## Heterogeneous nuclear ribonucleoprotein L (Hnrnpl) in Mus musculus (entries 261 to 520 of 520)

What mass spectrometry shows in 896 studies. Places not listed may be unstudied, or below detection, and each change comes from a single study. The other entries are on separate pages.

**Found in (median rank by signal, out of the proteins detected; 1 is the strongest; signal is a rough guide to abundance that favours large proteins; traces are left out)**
- heart left ventricle | rank 460 of 2500 (6 studies, 190 to 1300)
- embryonic heart ventricle | rank 210 of 500 (1 study)
- kidney | rank 630 of 4600 (29 studies, middle half 500 to 770)
- visceral adipose tissue | rank 750 of 6300 (2 studies, 680 to 810)
- gonadal adipose tissue | rank 750 of 6400 (1 study)
- kidney abscess (Mus musculus with Staphylococcus aureus) | rank 430 of 2100 (1 study)
- granulosa cells | rank 540 of 3200 (1 study)
- nucleus pulposus | rank 620 of 4300 (1 study)
- hippocampal slice culture | rank 400 of 1800 (1 study)
- diaphragm | rank 760 of 6100 (1 study)
- muscle-tendon junction | rank 570 of 3400 (1 study)
- medial prefrontal cortex | rank 480 of 2400 (1 study)
- epididymal white adipose tissue | rank 680 of 4800 (5 studies, 480 to 940)
- left atrium | rank 720 of 5300 (2 studies, 710 to 730)
- right atrium | rank 740 of 5500 (2 studies, 710 to 770)
- ventral tegmental area | rank 570 of 3200 (1 study)
- aortic arch | rank 440 of 1900 (2 studies, 290 to 600)
- hepatocytes | rank 740 of 5300 (4 studies, 440 to 2100)
- colon (Mus musculus with Citrobacter rodentium) | rank 700 of 4700 (1 study)
- flexor digitorum brevis muscle | rank 420 of 1700 (1 study)
- corpus callosum | rank 740 of 5100 (2 studies, 620 to 860)
- subcutaneous adipose tissue | rank 830 of 6200 (2 studies, 780 to 870)
- lacrimal gland | rank 400 of 1500 (1 study)
- 8-cell embryo | rank 660 of 3900 (2 studies, 640 to 660)
- aorta | rank 560 of 2800 (6 studies, 200 to 660)
- nucleus accumbens | rank 440 of 1700 (4 studies, 420 to 2300)
- myeloid-derived suppressor cells | rank 200 of 340 (1 study)
- subcutaneous white adipose tissue | rank 840 of 6100 (3 studies, 680 to 1100)
- small intestine | rank 840 of 6000 (2 studies, 570 to 1100)
- MPC3 cells | rank 550 of 2500 (1 study)
- dentate gyrus | rank 680 of 3800 (2 studies, 310 to 1100)
- aortic root | rank 550 of 2400 (1 study)
- cultured hippocampal neurons | rank 750 of 4400 (1 study)
- trachea | rank 400 of 1300 (1 study)
- medial forebrain bundle | rank 440 of 1500 (1 study)
- intestine | rank 890 of 6000 (4 studies, 450 to 1000)
- cornea | rank 370 of 1000 (2 studies, 320 to 410)
- type II pneumocytes | rank 470 of 1600 (1 study)
- liver | rank 780 of 4500 (94 studies, middle half 620 to 1000)
- abscess interface (Mus musculus with Staphylococcus aureus) | rank 550 of 2200 (1 study)
- heart | rank 710 of 3700 (32 studies, middle half 520 to 1000)
- caudate putamen | rank 450 of 1500 (1 study)
- left ventricle | rank 820 of 4700 (6 studies, 500 to 1200)
- C2C12 myotubes | rank 730 of 3700 (4 studies, 330 to 1700)
- ear dermis | rank 530 of 2000 (1 study)
- pancreas | rank 1000 of 7000 (3 studies, 720 to 1100)
- oocytes | rank 660 of 2800 (6 studies, 210 to 1400)
- intestinal juice | rank 240 of 360 (1 study)
- extensor digitorum longus muscle | rank 740 of 3400 (2 studies, 530 to 940)
- right ventricle | rank 870 of 4800 (4 studies, 750 to 1100)
- superior mesenteric artery | rank 620 of 2400 (1 study)
- brown adipose tissue | rank 780 of 3800 (12 studies, middle half 660 to 910)
- kidney (Mus musculus with Mouse kidney parvovirus) | rank 580 of 2100 (1 study)
- peripheral nerve | rank 700 of 2900 (1 study)
- midbrain | rank 930 of 5100 (1 study)
- soleus muscle | rank 860 of 4200 (7 studies, 490 to 1600)
- liver-recruited macrophages | rank 900 of 4600 (1 study)
- cornea (Mus musculus with Homo sapiens) | rank 380 of 830 (1 study)
- spinal cord | rank 780 of 3300 (5 studies, 260 to 910)
- morula | rank 680 of 2400 (4 studies, 470 to 940)
- KPK cells | rank 840 of 3700 (1 study)
- cecal submucosal edema | rank 630 of 2100 (1 study)
- bone marrow-derived macrophages (Mus musculus with Mycobacterium avium) | rank 650 of 2100 (1 study)
- quadriceps muscle | rank 800 of 3100 (3 studies, 230 to 890)
- adipose tissue | rank 1200 of 6500 (1 study)
- cardiomyocytes | rank 620 of 1800 (3 studies, 560 to 820)
- seminal vesicle | rank 350 of 560 (1 study)
- kidney cortex | rank 620 of 1700 (2 studies, 420 to 830)
- back skin dermis | rank 660 of 1900 (1 study)
- heart infarct border zone | rank 820 of 2900 (1 study)
- kidney tubules | rank 1200 of 6100 (2 studies, 820 to 1600)
- C2C12 myoblasts | rank 640 of 1700 (1 study)
- brain interstitial fluid | rank 350 of 510 (1 study)
- skeletal muscle | rank 960 of 3500 (14 studies, middle half 770 to 1200)
- tendon | rank 900 of 3000 (2 studies, 540 to 1300)
- colonic mucus | rank 650 of 1500 (1 study)
- lens fiber cells | rank 860 of 2300 (1 study)
- rectus femoris muscle | rank 930 of 2700 (1 study)
- middle cerebral artery | rank 600 of 1100 (1 study)
- 4-cell embryo | rank 1100 of 3600 (2 studies, 1000 to 1200)
- ventral mesencephalon | rank 710 of 1500 (1 study)
- embryo | rank 1400 of 5400 (2 studies, 200 to 2500)
- small mesenteric artery | rank 620 of 1100 (1 study)
- GT1-7 cells | rank 1200 of 3700 (1 study)
- sperm | rank 1300 of 4200 (3 studies, 990 to 1400)
- synovial fluid | rank 900 of 2000 (1 study)
- saliva | rank 1100 of 2700 (1 study)
- reticulocytes | rank 1000 of 2500 (1 study)
- MII oocytes | rank 1500 of 5200 (3 studies, 1300 to 3400)
- Purkinje cells | rank 1100 of 2600 (1 study)
- tibialis anterior muscle | rank 950 of 1900 (4 studies, 550 to 1300)
- oocytes and preimplantation embryos | rank 1200 of 2600 (1 study)
- gastrocnemius muscle | rank 1400 of 3800 (4 studies, 340 to 1500)
- primary hepatocytes | rank 1700 of 4900 (2 studies, 1300 to 2100)
- triceps brachii muscle | rank 1200 of 2000 (1 study)
- late 2-cell embryo | rank 1900 of 5200 (2 studies, 1200 to 2700)
- 1-cell embryo | rank 1400 of 2500 (1 study)
- full-grown oocytes | rank 1300 of 2200 (1 study)
- hippocampal graft (Homo sapiens with Mus musculus) | rank 2400 of 7600 (1 study)
- 2-cell embryo | rank 1300 of 2200 (1 study)
- cerebrospinal fluid | rank 1600 of 2800 (1 study)
- late 1-cell embryo | rank 2200 of 5200 (2 studies, 1200 to 3200)
- blood plasma | rank 1500 of 2400 (1 study)
- mammary xenograft tumor (Homo sapiens with Mus musculus) | rank 4600 of 8100 (1 study)

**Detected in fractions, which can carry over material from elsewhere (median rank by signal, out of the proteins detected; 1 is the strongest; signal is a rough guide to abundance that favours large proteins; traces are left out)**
- liver, nucleus | rank 5 of 2800 (1 study)
- brain, nucleus | rank 4 of 1600 (2 studies, 2 to 6)
- brain, pericentric heterochromatin | rank 10 of 2800 (1 study)
- embryonic stem cells, nuclear extract | rank 16 of 3200 (2 studies, 15 to 18)
- pluripotent stem cells, chromatin | rank 24 of 5600 (1 study)
- liver, pericentric heterochromatin | rank 15 of 2100 (1 study)
- embryonic stem cells, nucleus | rank 24 of 4200 (3 studies, 14 to 40)
- early differentiated embryonic stem cells, chromatin | rank 27 of 4200 (1 study)
- forebrain excitatory neurons, nucleus | rank 21 of 2100 (1 study)
- embryonic stem cells, chromatin | rank 34 of 3400 (6 studies, 12 to 100)
- epiblast stem cells, chromatin | rank 37 of 4000 (1 study)
- leptotene/zygotene spermatocytes, chromatin | rank 24 of 1700 (1 study)
- pachytene/diplotene/diakinesis spermatocytes, chromatin | rank 27 of 2000 (1 study)
- embryonic fibroblasts, chromatin gradient fraction 4 | rank 26 of 1900 (1 study)
- iKras PDAC cells, RNA-bound proteins (OOPS interface) | rank 33 of 2600 (1 study)
- embryonic fibroblasts, chromatin gradient fraction 2 | rank 33 of 1900 (1 study)
- C2C12 cells, nucleus | rank 63 of 5800 (1 study)
- embryonic fibroblasts, chromatin gradient fraction 5 | rank 21 of 570 (1 study)
- embryonic fibroblasts, chromatin gradient fraction 3 | rank 32 of 990 (1 study)
- J774 macrophages, light membranes | rank 57 of 3100 (1 study)
- retina outer nuclear layer, outer nuclear layer | rank 67 of 3200 (1 study)
- Neuro-2a cells, insoluble fraction | rank 36 of 800 (1 study)
- lung, nuclear extract | rank 110 of 7400 (1 study)
- brain, RNA-bound proteins (XRNAX) | rank 35 of 670 (1 study)
- kidney, nuclear extract | rank 130 of 7200 (1 study)
- liver, nuclear extract | rank 130 of 6500 (1 study)
- RAW264.7 cells, phagosomes | rank 86 of 2800 (1 study)
- retina, membranes | rank 100 of 2600 (2 studies, 75 to 130)
- spinal cord, insoluble fraction | rank 140 of 3800 (1 study)
- dental epithelium, nucleus | rank 100 of 2000 (1 study)
- hepatic stellate cells, membranes | rank 140 of 3900 (1 study)
- mesothelial cells, membranes | rank 180 of 6000 (1 study)
- brain, ribosomes | rank 44 of 340 (1 study)
- bone marrow, membranes | rank 230 of 8500 (1 study)
- liver, extracellular matrix | rank 130 of 2800 (1 study)
- cortical neuron soma, soma | rank 210 of 5800 (1 study)
- pancreas, soluble fraction | rank 170 of 4000 (1 study)
- bone marrow-derived dendritic cells, phagosomes | rank 130 of 2300 (1 study)
- induced regulatory T cells, cell surface | rank 150 of 2400 (1 study)
- MH-S cells, extracellular vesicles | rank 200 of 4300 (1 study)
- stem cells, chromatin | rank 200 of 4300 (1 study)
- liver, decellularized extracellular matrix | rank 37 of 140 (1 study)
- bone marrow neutrophils, neutrophil extracellular traps | rank 240 of 4600 (1 study)
- cerebral cortex, synaptoneurosomes | rank 330 of 8600 (1 study)
- kidney, extracted fraction | rank 170 of 2300 (1 study)
- small intestinal epithelial cells, membranes | rank 360 of 6400 (1 study)
- Engelbreth-Holm-Swarm sarcoma, extracellular matrix | rank 190 of 1600 (1 study)
- brain, synaptoneurosomes | rank 310 of 4300 (1 study)
- embryonic stem cells, cytosol | rank 290 of 3300 (1 study)
- MIN6 cells, extracellular vesicles | rank 160 of 1100 (1 study)
- bone marrow neutrophils, neutrophil extracellular traps (Mus musculus with SFTS virus) | rank 330 of 4200 (1 study)
- iKras PDAC cells, OOPS organic phase | rank 300 of 2800 (1 study)
- skeletal muscle, soluble fraction | rank 320 of 3100 (1 study)
- gonadal white adipocytes, culture medium | rank 530 of 6900 (1 study)
- retina photoreceptor segments, photoreceptor segments | rank 360 of 3000 (1 study)
- cytotoxic T cells, culture medium | rank 220 of 1000 (1 study)
- GT1-7 cells, mitochondria | rank 420 of 3400 (1 study)
- T-cell blasts, exosomes | rank 400 of 3100 (1 study)
- embryonic stem cells, mitotic chromosomes | rank 440 of 3100 (1 study)
- hepatocytes, culture medium | rank 300 of 1400 (1 study)
- 8661 pancreatic cancer cells, culture medium | rank 420 of 2600 (1 study)
- embryonic fibroblasts, culture medium | rank 240 of 820 (1 study)
- MC38 cells, culture medium | rank 350 of 1800 (1 study)
- pancreatic cancer cells, culture medium | rank 450 of 2800 (1 study)
- liver, post-nuclear supernatant | rank 530 of 3800 (1 study)
- cancer-associated fibroblasts, culture medium | rank 510 of 3400 (1 study)
- C2C12 cells, cytoplasm | rank 760 of 6900 (1 study)
- brain and spinal cord, myelin | rank 610 of 4400 (1 study)
- splenic dendritic cells, intracellular compartment | rank 370 of 1500 (1 study)
- lung, extracellular vesicles | rank 580 of 3600 (1 study)
- lung, soluble fraction | rank 420 of 1900 (1 study)
- primary hepatocytes, insoluble fraction | rank 460 of 2200 (1 study)
- heart, decellularized extracellular matrix | rank 510 of 2600 (1 study)
- frontal cortex, synaptosomes | rank 550 of 3000 (1 study)
- macrophages, ribosomes | rank 400 of 1400 (1 study)
- testis, 80S ribosomes | rank 390 of 1400 (1 study)
- cortical cultures, culture medium (Mus musculus with Human alphaherpesvirus 1) | rank 570 of 2600 (1 study)
- lung, insoluble fraction | rank 500 of 2000 (1 study)
- liver, membranes | rank 680 of 3500 (1 study)
- brain microvessels, microvascular fragments | rank 1100 of 9100 (1 study)
- T-cell blasts, T-cell immunological synaptosomes | rank 680 of 3300 (1 study)
- cortical cultures, culture medium | rank 600 of 2500 (1 study)
- small intestinal epithelial cells, cytosol | rank 850 of 4900 (1 study)
- bone marrow, cytoplasm | rank 1000 of 7300 (1 study)
- astrocytes, culture medium | rank 770 of 3400 (1 study)
- tail tendon, soluble fraction | rank 750 of 2600 (1 study)
- heart, membranes | rank 1100 of 4900 (1 study)
- heart left ventricle, soluble fraction | rank 960 of 3800 (1 study)
- brain endothelial cells, extracellular vesicles | rank 1100 of 4900 (1 study)
- cerebellum, synaptic membranes | rank 890 of 3000 (1 study)
- gastrocnemius muscle, soluble fraction | rank 1100 of 4300 (1 study)
- inferior colliculus, synaptosome-enriched P2 fraction | rank 1200 of 4700 (1 study)
- mesothelial cells, cytosol | rank 1200 of 4200 (1 study)
- cerebral cortex, cytosol | rank 1800 of 8200 (1 study)
- hippocampus, cytosol | rank 2000 of 7800 (1 study)
- striatum, synaptosomes | rank 2200 of 7800 (1 study)
- cerebral cortex, synaptosomes | rank 2200 of 8100 (1 study)

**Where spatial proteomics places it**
- nucleus | RAW264.7 cells

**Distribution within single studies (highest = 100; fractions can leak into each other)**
- blastocyst 100, morula 23, 8-cell embryo 6, 4-cell embryo 3, down to germinal vesicle oocytes 2
- spleen 100, cerebellum 68, telencephalon 57, kidney 46, down to heart 34
- spleen 100, thymus 92, lung 14, kidney 8
- blastocyst 100, morula 53, 8-cell embryo 34, 4-cell embryo 23, down to late 1-cell embryo 18
- microglia 100, cultured microglia 22, BV-2 cells 15
- spleen 100, bone marrow 93, large intestine 69, brain 66, down to liver 17
- dorsal root ganglion 100, paw skin 71, dorsal spinal cord 60, sciatic nerve 35
- fractions of neural stem cells: nucleus 100, whole 12, cytosol 8
- fractions of 4T1 cells: large extracellular vesicles 100, small extracellular vesicles 94, 2800 g pellet 57, blebbisomes 51, down to motile vesicles 44

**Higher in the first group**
- secreted proteins in concentrated culture supernatant of mouse 9091 pancreatic cancer cells; trametinib plus nintedanib (3 days) vs untreated: 2.6-fold (n=3)
- secreted proteins in concentrated culture supernatant of mouse 9091 pancreatic cancer cells; trametinib plus nintedanib (7 days) vs untreated: 2.4-fold (n=3)
- blastocysts from C57BL/6J female x PWK/PhJ male mice, cultured in vitro from 8-cell embryos vs full-grown oocytes of C57BL/6J female mice; blastocyst vs full-grown oocyte: 8.9-fold (n=2)
- C2C12 mouse myotubes; sorafenib vs DMSO: 1.6-fold (n=3)
- cochleae of male BALB/c mice vs cochleae of adult male BALB/c mice; neonatal vs normal-hearing adult: 1.6-fold (n=3)
- mouse embryonic fibroblasts and early iPSC colonies during reprogramming with Yamanaka factors; CYLD-deficient vs wild-type, day 4 of reprogramming: 1.6-fold (n=3)
- epididymal visceral white adipose tissue of mice; 4 weeks high-fat diet then 4 weeks chow vs 8 weeks regular chow: 2.4-fold (n=5)
- kidney of adult mice; unilateral ureteral obstruction vs sham operation: 1.9-fold (n=5)
- liver of LAP-tTA/tetO-MYC mice; MYC-driven hepatocellular carcinoma (MYC on) vs normal liver (MYC off): 3.2-fold (n=9)
- liver of adult C57BL/6 mice; NRF1 knockout vs control: 2-fold (n=12)
- mouse oocytes and preimplantation embryos; morula vs 8-cell embryo: 1.5-fold (n=3)
- primary hepatocytes isolated from liver of adult male C57BL/6NTac mice and 2D-cultured vs liver of adult male C57BL/6NTac mice; 24 h 2D culture of primary hepatocytes vs whole liver: 3.4-fold (n=8)
- YFP-high sorted Purkinje neurons of mice; Mfn2 knockout vs control, at 8 weeks: 1.6-fold (n=3)

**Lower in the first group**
- primary B cells from mouse lymph nodes; activated vs naive: 2-fold (n=3)
- CD19+ B cells sorted from lymph nodes of adult C57BL/6 mice; LPS and IL-4 (24 h) vs naive: 1.6-fold (n=3)
- membrane fraction of bone marrow cells from INR leukemic mice co-cultured with bone marrow endothelial cells; Compound 27 Elovl1 inhibitor (7 days) vs vehicle: 3.2-fold (n=3)
- brain of C57BL/6J mice; 4 weeks vs 1 week of age: 1.6-fold (n=9)
- isolated colonic epithelial cells of mice; epithelial Dhps deletion vs floxed control, both infected with Citrobacter rodentium: 1.5-fold (n=3)
- EpCAM+ colonic epithelial cells sorted from distal colon of C57BL/6 mice; wild-type C. rodentium-attached cells (6 dpi) vs uninfected: 1.3-fold (n=3)
- EpCAM+ colonic epithelial cells sorted from distal colon of C57BL/6 mice; CRM12 C. rodentium-attached cells (6 dpi) vs uninfected: 1.5-fold (n=3)
- kidney of C57BL/6J mice; 4 weeks vs 1 week of age: 1.9-fold (n=10)
- cultured primary mouse mast cells; IgE and IL-4 vs untreated: 1.7-fold (n=4)
- oocytes isolated from mouse ovaries; postnatal day 5 vs day 2: 1.8-fold (n=6)
- oocytes isolated from mouse ovaries; postnatal day 15 vs day 10: 1.9-fold (n=6)
- oocytes isolated from mouse ovaries; postnatal day 21 vs day 15: 1.5-fold (n=6)
- subcutaneous white adipose tissue of adult male C57BL/6 mice; high-fat diet in low responders vs control diet: 1.6-fold (n=5)

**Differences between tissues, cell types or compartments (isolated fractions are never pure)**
- extracellular vesicles from mouse 4T1 breast cancer cells; MoVes vs small EVs: 1.6-fold lower (n=3)
- extracellular vesicles from mouse 4T1 breast cancer cells; MoVes vs large EVs: 2.3-fold lower (n=3)
- Mus musculus; brain capillary fraction vs whole brain lysate: 2.8-fold lower (n=4)
- Mus musculus; isolated brain endothelial cells vs full brain tissue: 2.2-fold higher (n=4)
- Mus musculus synaptic membranes; cerebellum vs hippocampus, males: 1.9-fold higher (n=4)
- Mus musculus; dentate gyrus granule cells vs CA pyramidal cells: 1.7-fold higher (n=2)
- Mus musculus; dorsal spinal cord vs dorsal root ganglia: 1.6-fold lower (n=6)
- fractions of E14 mouse embryonic stem cells; nuclear extract vs cytosolic fraction: 7.3-fold higher (n=2)
- Mus musculus; kidney vs brain: 1.4-fold lower (n=2)
- Mus musculus; abscess vs cortex, 4 days post infection: 2.7-fold higher (n=3)
- Mus musculus; liver vs brain: 1.5-fold lower (n=2)
- Mus musculus membranes; lung vs liver: 4.4-fold higher (n=3)
- mouse neural stem cells; nucleus vs whole cell input: 8.3-fold higher (n=4)
- mouse neural stem cells; nucleus vs cytosol: 13-fold higher (n=4)
- Mus musculus; outer nuclear layer vs photoreceptor segments, in control mice: 5.8-fold higher (n=6)
- Mus musculus; epithelial cell-enriched fraction vs whole jejunum tissue: 1.5-fold higher (n=9)
- Mus musculus T-cell blasts; TIS vs parental cell lysate: 3.7-fold lower (n=3)
- Mus musculus T-cell blasts; exosomes vs parental cell lysate: 5.6-fold lower (n=3)

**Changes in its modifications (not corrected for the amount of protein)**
- S98 phosphorylation (Q8R081): mouse Ba/F3 pro-B cells expressing JAK2; EPO vs untreated, wild-type JAK2: 2.3-fold higher (n=4)
- S98 phosphorylation (Q8R081): mouse Ba/F3 pro-B cells expressing JAK2; ruxolitinib and EPO vs EPO alone, wild-type JAK2: 2.6-fold lower (n=4)
- S98 phosphorylation (Q8R081): mouse Ba/F3 pro-B cells expressing JAK2 V617F; Ybx1 shRNA knockdown vs non-targeting shRNA: 1.7-fold lower (n=4)
- Y264 phosphotyrosine (Q8R081): mouse NMuMG mammary epithelial cells stably expressing the indicated construct; Fgfr2 lacking exon 18 vs full-length Fgfr2: 1.7-fold lower (n=3)